Homo sapiens TNNC1 (Troponin C, slow skeletal and cardiac muscles)

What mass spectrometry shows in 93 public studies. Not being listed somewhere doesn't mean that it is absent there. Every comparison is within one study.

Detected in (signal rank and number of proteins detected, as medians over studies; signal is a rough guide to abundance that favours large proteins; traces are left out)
left ventricle myocardium; rank 11 of 2700 (3 studies, 2 to 78)
interventricular septum; rank 17 of 5400 (1 study)
soleus muscle; rank 22 of 4700 (2 studies, 21 to 24)
myocardium; rank 21 of 2800 (1 study)
type 1 skeletal muscle fibers; rank 19 of 1900 (1 study)
heart left ventricle; rank 27 of 3100 (5 studies, 12 to 120)
right atrial appendage; rank 32 of 3900 (1 study)
left ventricle; rank 41 of 5000 (5 studies, 2 to 160)
right atrium; rank 56 of 5200 (2 studies, 54 to 58)
cardiac organoids; rank 57 of 5200 (2 studies, 35 to 79)
heart; rank 52 of 2800 (5 studies, 22 to 91)
skeletal muscle fibers; rank 49 of 2200 (7 studies, 27 to 130)
myotubes; rank 66 of 2500 (1 study)
left atrium; rank 100 of 5300 (1 study)
muscle-tendon tissue; rank 77 of 3000 (1 study)
skeletal muscle; rank 72 of 2100 (17 studies, middle half 29 to 140)
right ventricle myocardium; rank 120 of 2600 (1 study)
anus; rank 130 of 2600 (1 study)
iPSC-derived cardiomyocytes; rank 150 of 3300 (7 studies, 46 to 2300)
thyroid; rank 210 of 2200 (1 study)
type 2 skeletal muscle fibers; rank 240 of 1900 (1 study)
left atrial appendage; rank 270 of 2200 (1 study)
iPSC-derived cardiac cells; rank 510 of 6800 (1 study)
cardiac microtissue; rank 450 of 3300 (1 study)
inner annulus fibrosus; rank 300 of 970 (1 study)
stem cell-derived cardiomyocyte aggregates; rank 620 of 4000 (1 study)
tonsil; rank 570 of 2200 (1 study)
mitral valve; rank 670 of 3000 (1 study)
outer annulus fibrosus; rank 500 of 1500 (1 study)
NP/inner annulus fibrosus; rank 440 of 990 (1 study)
nucleus pulposus; rank 420 of 830 (1 study)
oral squamous cell carcinoma tissue; rank 740 of 1700 (1 study)
coronary artery; rank 600 of 880 (1 study)
head and neck squamous cell carcinoma tumor; rank 2100 of 9200 (1 study)
PSN1 cells; rank 2600 of 8900 (1 study)
oral squamous cell carcinoma; rank 2400 of 4600 (1 study)
iPSC-derived myoblasts; rank 2800 of 5700 (1 study)
skeletal muscle myotubes; rank 2400 of 3600 (1 study)
DLD-1 cells; rank 3900 of 8900 (3 studies, 2500 to 3900)
iPSC-derived cardioids; rank 3200 of 4600 (1 study)
skull; rank 3400 of 5100 (1 study)
U2OS cells; rank 4200 of 7400 (3 studies, 3500 to 5700)
pelvis; rank 3800 of 5400 (1 study)
municipal wastewater influent (microbial community with Homo sapiens); rank 5300 of 9000 (1 study)

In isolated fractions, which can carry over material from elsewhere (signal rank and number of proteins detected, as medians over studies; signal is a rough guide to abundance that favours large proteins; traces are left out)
iPSC-derived cardiomyocytes, culture medium; rank 81 of 1500 (1 study)
skeletal muscle, mitochondria-enriched fraction; rank 130 of 1100 (1 study)
myotubes, culture medium; rank 250 of 2500 (1 study)

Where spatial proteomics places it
cytosol; U2OS cells

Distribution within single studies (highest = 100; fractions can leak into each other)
CAL-51 cells 100, HCC1143 cells 17, T47D cells 11, MCF7 cells 7, down to SUM149PT cells 5

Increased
human Calu-3 lung adenocarcinoma cells; ancestral SARS-CoV-2 (7 days) vs UV-inactivated ancestral virus: 1.4× (n=3)
human Calu-3 lung adenocarcinoma cells; ancestral SARS-CoV-2 (7 days) vs not infected: 1.3× (n=3)
human Calu-3 lung adenocarcinoma cells; alpha variant SARS-CoV-2 (7 days) vs not infected: 1.6× (n=3)
human iPSC-derived cardiomyocytes; day 60 vs day 5 of maturation, wild type: 42× (n=3)
human iPSC-derived cardiomyocytes; day 60 vs day 5 of maturation, cTnC D65A mutant: 12× (n=3)
human induced pluripotent stem cell-derived cardiomyocytes; high-concentration bisphenol A vs unexposed, day 21: 2.8× (n=4)
immortalized human KM155C25 skeletal muscle satellite cells; differentiation day 1 (24 h) vs proliferating myoblasts (day -1): 2.3× (n=3)
immortalized human KM155C25 skeletal muscle satellite cells; differentiation day 2 (48 h) vs proliferating myoblasts (day -1): 7.5× (n=3)
immortalized human KM155C25 skeletal muscle satellite cells; differentiation day 3 (72 h) vs proliferating myoblasts (day -1): 16× (n=3)
immortalized human KM155C25 skeletal muscle satellite cells; differentiation day 4 (96 h) vs proliferating myoblasts (day -1): 20× (n=3)
human MO3.13 oligodendroglial cell line; PMA (96 h) vs untreated: quantified only in PMA 96 h (n=3)
human MO3.13 oligodendroglial cell line; PMA vs untreated: 5.7× (n=3)
primary human myotubes differentiated in culture from skeletal muscle myoblasts in serum-free medium; IGF1 supplementation vs none, day 3 of differentiation: 4.1× (n=4)
primary human myotubes differentiated in culture from skeletal muscle myoblasts in serum-free medium; IGF1 supplementation vs none, day 5 of differentiation: 2.5× (n=4)
primary human myotubes differentiated in culture from skeletal muscle myoblasts in serum-free medium; IGF1 supplementation vs none, day 8 of differentiation: 2.3× (n=4)
primary human myotubes differentiated in culture from skeletal muscle myoblasts in serum-free medium; IGF1 supplementation vs none, day 9 of differentiation: 1.7× (n=4); this study has 2 more such comparisons
human SKOV3-IP1 ovarian cancer cells; 500 nM decitabine vs untreated: quantified only in decitabine (n=3)

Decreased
human DLD-1 colorectal cancer cells; WEHI-092 (10 µM, 6 h) vs DMSO: 1.5× (n=5)
human DLD-1 colorectal adenocarcinoma cells; WEHI-092 (6 h) vs DMSO: 1.5× (n=5)
human spermatozoa from semen; asthenozoospermia vs normozoospermia: 3.6× (n=14)

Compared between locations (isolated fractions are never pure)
Homo sapiens skeletal muscle; type II vs type I fibers, before training: 36× lower (n=12)
Homo sapiens skeletal muscle; type II vs type I fibers, before training: 22× lower (n=12)
Homo sapiens skeletal muscle fibers; fast-twitch vs slow-twitch fibers, before training: 86× lower (n=5)
Homo sapiens; type 2 vs type 1 fibres, before training: 19× lower (n=5)

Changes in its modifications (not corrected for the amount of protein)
K106 ubiquitylation (GlyGly on lysine) (P63316): left atrial appendage tissue of patients undergoing cardiac valve surgery; atrial fibrillation vs sinus rhythm: 2.7× lower (n=3)
K17 ubiquitylation (GlyGly on lysine) (P63316): left atrial appendage tissue of patients undergoing cardiac valve surgery; atrial fibrillation vs sinus rhythm: 2.3× lower (n=3)
K43 ubiquitylation (GlyGly on lysine) (P63316): left atrial appendage tissue of patients undergoing cardiac valve surgery; atrial fibrillation vs sinus rhythm: 1.9× lower (n=3)
K90 ubiquitylation (GlyGly on lysine) (P63316): left atrial appendage tissue of patients undergoing cardiac valve surgery; atrial fibrillation vs sinus rhythm: 3.5× lower (n=3)
K92 ubiquitylation (GlyGly on lysine) (P63316): left atrial appendage tissue of patients undergoing cardiac valve surgery; atrial fibrillation vs sinus rhythm: 1.8× lower (n=3)